== TGGT1_285750 – 6,7-dihydropteridine reductase, Toxoplasma gondii ==

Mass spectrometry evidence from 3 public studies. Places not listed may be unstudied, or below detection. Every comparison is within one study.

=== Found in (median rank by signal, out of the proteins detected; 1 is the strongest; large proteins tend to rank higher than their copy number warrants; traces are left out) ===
tachyzoites; #2200 of 4800 (2 studies, 1900 to 2500)
cultured cells; #1700 of 2600 (1 study)

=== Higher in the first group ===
iron depletion (deferoxamine) vs control, in Toxoplasma gondii GT1 tachyzoites purified from infected human foreskin fibroblast cultures: 1.7x (n=3)